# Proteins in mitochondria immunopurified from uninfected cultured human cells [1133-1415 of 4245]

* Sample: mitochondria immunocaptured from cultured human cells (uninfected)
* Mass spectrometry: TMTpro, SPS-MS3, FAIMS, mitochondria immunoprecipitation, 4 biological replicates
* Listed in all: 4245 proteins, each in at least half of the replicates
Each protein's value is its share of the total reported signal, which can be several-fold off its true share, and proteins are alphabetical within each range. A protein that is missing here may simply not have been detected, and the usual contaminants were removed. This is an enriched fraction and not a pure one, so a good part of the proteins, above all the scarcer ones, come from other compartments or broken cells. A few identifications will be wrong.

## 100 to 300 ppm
Short-chain specific acyl-CoA dehydrogenase, mitochondrial (ACADS) [P16219]; Acyl-coenzyme A thioesterase 8 (ACOT8) [O14734]; Fatty acid CoA ligase Acsl3 (ACSL3) [O95573]; Double-stranded RNA-specific adenosine deaminase (ADAR) [P55265]; Adhesion G protein-coupled receptor E5 (ADGRE5) [P48960]; AT-rich interactive domain-containing protein 2 (ARID2) [Q68CP9]; Armadillo repeat-containing X-linked protein 3 (ARMCX3) [Q9UH62]; Sarcoplasmic/endoplasmic reticulum calcium ATPase 2 (ATP2A2) [P16615]; Aurora kinase B (AURKB) [Q96GD4]; Large proline-rich protein BAG6 (BAG6) [P46379]; Ribosome biogenesis protein BMS1 homolog (BMS1) [Q14692]; E3 SUMO-protein ligase CBX4 (CBX4) [O00257]; Coiled-coil domain-containing protein 90B, mitochondrial (CCDC90B) [Q9GZT6]; T-complex protein 1 subunit beta (CCT2) [P78371]; T-complex protein 1 subunit gamma (CCT3) [P49368]; T-complex protein 1 subunit delta (CCT4) [P50991]; Centromere protein V (CENPV) [Q7Z7K6]; Centrosomal protein of 131 kDa (CEP131) [Q9UPN4]; Cytoskeleton-associated protein 2 (CKAP2) [Q8WWK9]; Cytochrome c oxidase assembly factor 1 homolog (COA1) [Q9GZY4]; Collagen alpha-1(XII) chain (COL12A1) [Q99715]; Collagen alpha-1(III) chain (COL3A1) [P02461]; Cytochrome c oxidase assembly protein COX19 (COX19) [Q49B96]; Carnitine O-palmitoyltransferase 1, liver isoform (CPT1A) [P50416]; Catenin alpha-1 (CTNNA1) [P35221]; Catenin beta-1 (CTNNB1) [P35222]; NADH-cytochrome b5 reductase 3 (CYB5R3) [P00387]; Probable ATP-dependent RNA helicase DDX47 (DDX47) [Q9H0S4]; ATP-dependent RNA helicase DHX15 (DHX15) [O43143]; ATP-dependent RNA helicase A (DHX9) [Q08211].
Dimethyladenosine transferase (DIMT1) [Q9UNQ2]; Protein dpy-30 homolog (DPY30) [Q9C005]; Probable rRNA-processing protein EBP2 (EBNA1BP2) [Q99848]; ER membrane protein complex subunit 10 (EMC10) [Q5UCC4]; Endoplasmic reticulum resident protein 44 (ERP44) [Q9BS26]; Protein FAM162A (FAM162A) [Q96A26]; Flt3-interacting zinc finger protein 1 (FIZ1) [Q96SL8]; Frataxin, mitochondrial (FXN) [Q16595]; Ganglioside-induced differentiation-associated protein 1 (GDAP1) [Q8TB36]; FAD-linked sulfhydryl oxidase ALR (GFER) [P55789]; Glutaminase kidney isoform, mitochondrial (GLS) [O94925]; Golgi integral membrane protein 4 (GOLIM4) [O00461]; Adenosine 5'-monophosphoramidase HINT1 (HINT1) [P49773]; Heterogeneous nuclear ribonucleoprotein F (HNRNPF) [P52597]; Heterochromatin protein 1-binding protein 3 (HP1BP3) [Q5SSJ5]; Integrin alpha-V (ITGAV) [P06756]; Junction plakoglobin (JUP) [P14923]; Far upstream element-binding protein 2 (KHSRP) [Q92945]; Kinesin-like protein KIF2A (KIF2A) [O00139]; Kinesin-like protein KIF2C (KIF2C) [Q99661]; Delta(14)-sterol reductase LBR (LBR) [Q14739]; Nuclear protein MDM1 (MDM1) [Q8TC05]; Methyl-CpG-binding protein 2 (MECP2) [P51608]; C-type mannose receptor 2 (MRC2) [Q9UBG0]; Large ribosomal subunit protein uL10m (MRPL10) [Q7Z7H8]; 5-taurinomethyluridine-[tRNA] synthase subunit MTO1, mitochondrial (MTO1) [Q9Y2Z2]; NAD(P)H-hydrate epimerase (NAXE) [Q8NCW5]; Acyl carrier protein, mitochondrial (NDUFAB1) [O14561]; NADH dehydrogenase [ubiquinone] 1 beta subcomplex subunit 4 (NDUFB4) [O95168]; Nucleoside diphosphate kinase, mitochondrial (NME4) [O00746].
Cancer-related nucleoside-triphosphatase (NTPCR) [Q9BSD7]; Polyadenylate-binding protein 2 (PABPN1) [Q86U42]; Poly(rC)-binding protein 2 (PCBP2) [Q15366]; Propionyl-CoA carboxylase beta chain, mitochondrial (PCCB) [P05166]; cGMP-inhibited 3',5'-cyclic phosphodiesterase 3A (PDE3A) [Q14432]; Peroxisomal membrane protein PEX13 (PEX13) [Q92968]; Peroxisomal membrane protein PEX16 (PEX16) [Q9Y5Y5]; 14 kDa phosphohistidine phosphatase (PHPT1) [Q9NRX4]; DNA-directed RNA polymerase II subunit RPB1 (POLR2A) [P24928]; U4/U6 small nuclear ribonucleoprotein Prp3 (PRPF3) [O43395]; 26S proteasome regulatory subunit 6A (PSMC3) [P17980]; Polypyrimidine tract-binding protein 1 (PTBP1) [A6NLN1]; Peroxidasin homolog (PXDN) [Q92626]; Regulator of chromosome condensation (RCC1) [P18754]; Reticulocalbin-3 (RCN3) [Q96D15]; Ribonuclease H1 (RNASEH1) [O60930]; Ribose-5-phosphate isomerase (RPIA) [P49247]; Large ribosomal subunit protein eL15 (RPL15) [P61313]; Ribonuclease P protein subunit p25 (RPP25) [Q9BUL9]; Ribosome biogenesis regulatory protein homolog (RRS1) [Q15050]; Epimerase family protein SDR39U1 (SDR39U1) [Q9NRG7]; Protein transport protein Sec61 subunit beta (SEC61B) [P60468]; Neutral amino acid transporter B(0) (SLC1A5) [Q15758]; Mitochondrial thiamine pyrophosphate carrier (SLC25A19) [Q9HC21]; Mitochondrial glutamate carrier 1 (SLC25A22) [Q9H936]; Sarcolemmal membrane-associated protein (SLMAP) [Q14BN4]; Spindle and centriole-associated protein 1 (SPICE1) [Q8N0Z3]; Signal recognition particle subunit SRP54 (SRP54) [P61011]; Serine/arginine-rich splicing factor 10 (SRSF10) [O75494]; FACT complex subunit SSRP1 (SSRP1) [Q08945].
StAR-related lipid transfer protein 7, mitochondrial (STARD7) [Q9NQZ5]; StAR-related lipid transfer protein 9 (STARD9) [Q9P2P6]; SURP and G-patch domain-containing protein 2 (SUGP2) [Q8IX01]; Heterogeneous nuclear ribonucleoprotein Q (SYNCRIP) [O60506]; Transcription initiation factor TFIID subunit 4 (TAF4) [O00268]; TAR DNA-binding protein 43 (TARDBP) [Q13148]; Transducin beta-like protein 2 (TBL2) [Q9Y4P3]; Acyl-coenzyme A thioesterase THEM4 (THEM4) [Q5T1C6]; Transmembrane emp24 domain-containing protein 4 (TMED4) [Q7Z7H5]; Transmembrane protein 70, mitochondrial (TMEM70) [Q9BUB7]; Mitochondrial import receptor subunit TOM5 homolog (TOMM5) [Q8N4H5]; Targeting protein for Xklp2 (TPX2) [Q9ULW0]; tRNA (guanine(26)-N(2))-dimethyltransferase (TRMT1) [Q9NXH9]; Thioredoxin domain-containing protein 17 (TXNDC17) [Q9BRA2]; Nucleolar transcription factor 1 (UBTF) [E9PKP7]; Ubiquitin carboxyl-terminal hydrolase 39 (USP39) [Q53GS9]; Zinc finger CCCH domain-containing protein 14 (ZC3H14) [Q6PJT7].

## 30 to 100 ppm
Activator of basal transcription 1 (ABT1) [Q9ULW3]; Short/branched chain specific acyl-CoA dehydrogenase, mitochondrial (ACADSB) [P45954]; Long-chain-fatty-acid--CoA ligase 1 (ACSL1) [P33121]; Long-chain-fatty-acid--CoA ligase 4 (ACSL4) [O60488]; Actin, alpha cardiac muscle 1 (ACTC1/ACTA1) [P68032]; Alpha-actinin-1 (ACTN1) [P12814]; Guanidino acid hydrolase, mitochondrial (AGMAT) [Q9BSE5]; Aflatoxin B1 aldehyde reductase member 2 (AKR7A2) [O43488]; Amyloid-beta precursor protein (APP) [P05067]; V-type proton ATPase subunit B, brain isoform (ATP6V1B2) [P21281]; Bcl2-associated agonist of cell death (BAD) [Q92934]; BolA-like protein 2 (BOLA2) [Q9H3K6]; Caldesmon 1 (CALD1) [E9PGZ1]; Caveolin-1 (CAV1) [Q03135]; Coiled-coil domain-containing protein 137 (CCDC137) [Q6PK04]; Coiled-coil domain-containing protein 77 (CCDC77) [Q9BR77]; T-complex protein 1 subunit eta (CCT7) [Q99832]; T-complex protein 1 subunit theta (CCT8) [P50990]; CD59 glycoprotein (CD59) [P13987]; CDK5 regulatory subunit-associated protein 3 (CDK5RAP3) [Q96JB5].
Cyclin-dependent kinase inhibitor 2A (CDKN2A) [P42771]; Chromodomain-helicase-DNA-binding protein 4 (CHD4) [Q14839]; CDGSH iron-sulfur domain-containing protein 3, mitochondrial (CISD3) [P0C7P0]; Clathrin light chain B (CLTB) [P09497]; Clathrin heavy chain 1 (CLTC) [Q00610]; N-acylneuraminate cytidylyltransferase (CMAS) [Q8NFW8]; Atypical kinase COQ8A, mitochondrial (COQ8A) [Q8NI60]; Cytochrome c oxidase assembly protein COX20, mitochondrial (COX20) [Q5RI15]; Cytochrome b5 (CYB5A) [P00167]; Death domain-associated protein 6 (DAXX) [Q9UER7]; ATP-dependent RNA helicase DDX54 (DDX54) [Q8TDD1]; H/ACA ribonucleoprotein complex subunit DKC1 (DKC1) [O60832]; DnaJ homolog subfamily A member 2 (DNAJA2) [O60884]; DnaJ homolog subfamily C member 9 (DNAJC9) [Q8WXX5]; Ethylmalonyl-CoA decarboxylase (ECHDC1) [Q9NTX5]; Elongation factor 1-delta (EEF1D) [E9PRY8]; DNA excision repair protein ERCC-6 (ERCC6) [Q03468]; Enhancer of rudimentary homolog (ERH) [P84090]; ERO1-like protein alpha (ERO1A) [Q96HE7]; Extended synaptotagmin-2 (ESYT2) [A0FGR8].
Electron transfer flavoprotein-ubiquinone oxidoreductase, mitochondrial (ETFDH) [Q16134]; Ezrin (EZR) [P15311]; Protein FAM133B (FAM133B/FAM133A) [Q5BKY9]; Protein FAM193B (FAM193B) [Q96PV7]; Phenylalanine--tRNA ligase, mitochondrial (FARS2) [O95363]; Choline/ethanolamine transporter FLVCR1 (FLVCR1) [Q9Y5Y0]; Fibronectin type-III domain-containing protein 3A (FNDC3A) [Q9Y2H6]; RNA-binding protein FXR1 (FXR1) [P51114]; Glyoxalase domain-containing protein 4 (GLOD4) [Q9HC38]; Guanine nucleotide-binding protein G(I)/G(S)/G(T) subunit beta-2 (GNB2) [P62879]; Maleylacetoacetate isomerase (GSTZ1) [O43708]; 5-taurinomethyluridine-[tRNA] synthase subunit GTPB3, mitochondrial (GTPBP3) [Q969Y2]; Putative GTP-binding protein 6 (GTPBP6) [O43824]; Hepatoma-derived growth factor (HDGF) [P51858]; HLA class I histocompatibility antigen, B alpha chain (HLA-B) [P01889]; High mobility group nucleosome-binding domain-containing protein 4 (HMGN4) [O00479]; Heterogeneous nuclear ribonucleoprotein U-like protein 2 (HNRNPUL2) [Q1KMD3]; Heat shock 70 kDa protein 13 (HSPA13) [P48723]; Junctophilin-1 (JPH1) [Q9HDC5]; Kinesin-like protein KIFC3 (KIFC3) [Q9BVG8].
Protein LSM12 (LSM12) [Q3MHD2]; Serine/threonine-protein kinase MARK2 (MARK2) [Q7KZI7]; Mediator of DNA damage checkpoint protein 1 (MDC1) [Q14676]; 7SK snRNA methylphosphate capping enzyme (MEPCE) [Q7L2J0]; LRP chaperone MESD (MESD) [Q14696]; tRNA N(3)-cytidine methyltransferase METTL8, mitochondrial (METTL8) [Q9H825]; E3 ubiquitin-protein ligase MIB1 (MIB1) [Q86YT6]; Mitochondrial pyruvate carrier 2 (MPC2) [O95563]; Myosin phosphatase Rho-interacting protein (MPRIP) [Q6WCQ1]; Small ribosomal subunit protein uS2m (MRPS2) [Q9Y399]; Small ribosomal subunit protein mS33 (MRPS33) [Q9Y291]; Moesin (MSN) [P26038]; Metaxin-1 (MTX1) [Q13505]; Metaxin-2 (MTX2) [O75431]; Unconventional myosin-Va (MYO5A) [Q9Y4I1]; N-alpha-acetyltransferase 50 (NAA50) [Q9GZZ1]; Nascent polypeptide-associated complex subunit alpha, muscle-specific form (NACA) [E9PAV3]; Neuroguidin (NGDN) [Q8NEJ9]; Nucleolar protein 10 (NOL10) [Q9BSC4]; Nucleolar protein 6 (NOL6) [Q9H6R4].
Ribosome biogenesis protein NOP53 (NOP53) [Q9NZM5]; Nucleolar protein 58 (NOP58) [Q9Y2X3]; Atrial natriuretic peptide receptor 3 (NPR3) [P17342]; Ribosome biogenesis protein NSA2 homolog (NSA2) [O95478]; Nuclear pore membrane glycoprotein 210 (NUP210) [Q8TEM1]; Nuclear pore complex protein Nup214 (NUP214) [P35658]; Endoplasmic reticulum lectin (OS9) [B4E321]; Protein kinase C and casein kinase substrate in neurons protein 3 (PACSIN3) [Q9UKS6]; Pre-B-cell leukemia transcription factor-interacting protein 1 (PBXIP1) [Q96AQ6]; Peptide deformylase, mitochondrial (PDF) [Q9HBH1]; [Pyruvate dehydrogenase [acetyl-transferring]]-phosphatase 1, mitochondrial (PDP1) [Q9P0J1]; Phosphoglycerate kinase 1 (PGK1) [P00558]; Membrane-associated progesterone receptor component 2 (PGRMC2) [O15173]; PH-interacting protein (PHIP) [Q8WWQ0]; Phytanoyl-CoA dioxygenase, peroxisomal (PHYH) [O14832]; Progesterone-induced-blocking factor 1 (PIBF1) [Q8WXW3]; Phosphatidylserine decarboxylase proenzyme, mitochondrial (PISD) [Q9UG56]; Pleckstrin homology domain-containing family A member 5 (PLEKHA5) [Q9HAU0]; Procollagen-lysine,2-oxoglutarate 5-dioxygenase 1 (PLOD1) [Q02809]; Multifunctional procollagen lysine hydroxylase and glycosyltransferase LH3 (PLOD3) [O60568].
Pyridoxal phosphate homeostasis protein (PLPBP) [O94903]; Patatin-like phospholipase domain-containing protein 4 (PNPLA4) [P41247]; Protein POLR1D, isoform 2 (POLR1D) [P0DPB5]; DNA-directed RNA polymerase I subunit RPA34 (POLR1G) [O15446]; Protoporphyrinogen oxidase (PPOX) [P50336]; Protein phosphatase 1 regulatory subunit 12A (PPP1R12A) [O14974]; Serine/threonine-protein phosphatase 2A 65 kDa regulatory subunit A alpha isoform (PPP2R1A) [P30153]; Polyglutamine-binding protein 1 (PQBP1) [O60828]; Protein PRRC2B (PRRC2B) [Q5JSZ5]; 26S proteasome regulatory subunit 7 (PSMC2) [P35998]; Peptidyl-tRNA hydrolase 2, mitochondrial (PTRH2) [Q9Y3E5]; Pumilio homolog 1 (PUM1) [Q14671]; Glutamyl-tRNA(Gln) amidotransferase subunit A, mitochondrial (QRSL1) [Q9H0R6]; Ras-related protein Rab-10 (RAB10) [P61026]; Ras-related protein Rab-18 (RAB18) [Q9NP72]; Ras-related protein Rab-6A (RAB6A) [P20340]; Ras-related protein Rab-9A (RAB9A) [P51151]; mRNA export factor RAE1 (RAE1) [P78406]; Probable arginine--tRNA ligase, mitochondrial (RARS2) [Q5T160]; Putative ribosome-binding factor A, mitochondrial (RBFA) [Q8N0V3].
RNA-binding protein 34 (RBM34) [P42696]; Mitochondrial Rho GTPase 2 (RHOT2) [Q8IXI1]; Telomere-associated protein RIF1 (RIF1) [Q5UIP0]; E3 ubiquitin-protein ligase RNF138 (RNF138) [Q8WVD3]; E3 ubiquitin-protein ligase RNF168 (RNF168) [Q8IYW5]; Roundabout homolog 1 (ROBO1) [Q9Y6N7]; Ribosome production factor 1 (RPF1) [Q9H9Y2]; Large ribosomal subunit protein eL18 (RPL18) [Q07020]; Large ribosomal subunit protein uL30 (RPL7) [P18124]; Ribosomal protein uL30-like (RPL7L1) [Q6DKI1]; Large ribosomal subunit protein uL10 (RPLP0) [P05388]; Pseudouridylate synthase RPUSD4, mitochondrial (RPUSD4) [Q96CM3]; Scaffold attachment factor B2 (SAFB2) [Q14151]; Protein SCO1 homolog, mitochondrial (SCO1) [O75880]; Vesicle-trafficking protein SEC22b (SEC22B) [O75396]; Splicing factor 3A subunit 2 (SF3A2) [Q15428]; Splicing factor 3B subunit 3 (SF3B3) [Q15393]; SHC-transforming protein 1 (SHC1) [P29353]; Proton-coupled zinc antiporter SLC30A9, mitochondrial (SLC30A9) [Q6PML9]; Adenosine 3'-phospho 5'-phosphosulfate transporter 1 (SLC35B2) [Q8TB61].
Structural maintenance of chromosomes protein 2 (SMC2) [O95347]; U5 small nuclear ribonucleoprotein 40 kDa protein (SNRNP40) [Q96DI7]; SNW domain-containing protein 1 (SNW1) [Q13573]; Superoxide dismutase [Cu-Zn] (SOD1) [P00441]; STING ER exit protein (STEEP1) [Q9H5V9]; Stomatin (STOM) [P27105]; Syntaxin-4 (STX4) [Q12846]; Transcription elongation factor SPT6 (SUPT6H) [Q7KZ85]; Transcription initiation factor TFIID subunit 3 (TAF3) [Q5VWG9]; Transcription initiation factor TFIID subunit 6 (TAF6) [P49848]; Transgelin-2 (TAGLN2) [P37802]; Phosphatidate cytidylyltransferase, mitochondrial (TAMM41) [Q96BW9]; Ribosome quality control complex subunit TCF25 (TCF25) [Q9BQ70]; THUMP domain-containing protein 1 (THUMPD1) [Q9NXG2]; Mitochondrial import inner membrane translocase subunit Tim22 (TIMM22) [Q9Y584]; Complex I assembly factor TIMMDC1, mitochondrial (TIMMDC1) [Q9NPL8]; Proton-transporting V-type ATPase complex assembly regulator TMEM9 (TMEM9) [Q9P0T7]; Torsin-1A-interacting protein 1 (TOR1AIP1) [Q5JTV8]; E3 ubiquitin-protein ligase TRIP12 (TRIP12) [Q14669]; Tetratricopeptide repeat protein 17 (TTC17) [Q96AE7].
Thioredoxin (TXN) [P10599]; Thioredoxin domain-containing protein 12 (TXNDC12) [O95881]; Ubiquitin-like modifier-activating enzyme 1 (UBA1) [P22314]; Ubiquitin-ribosomal protein eL40 fusion protein (UBA52) [P62987]; Ubiquitin-like protein 4A (UBL4A) [P11441]; UBX domain-containing protein 4 (UBXN4) [Q92575]; Cytochrome b-c1 complex subunit 8 (UQCRQ) [O14949]; Vesicle-associated membrane protein 3 (VAMP3) [Q15836]; Valine--tRNA ligase, mitochondrial (VARS2) [Q5ST30]; Vesicle transport through interaction with t-SNAREs homolog 1B (VTI1B) [Q9UEU0]; WD repeat-containing protein 74 (WDR74) [Q6RFH5]; X-ray repair cross-complementing protein 5 (XRCC5) [P13010]; Y-box-binding protein 3 (YBX3) [P16989]; YTH domain-containing protein 1 (YTHDC1) [Q96MU7]; Zinc finger RNA-binding protein (ZFR) [Q96KR1]; Zinc finger and SCAN domain-containing protein 26 (ZSCAN26) [Q16670].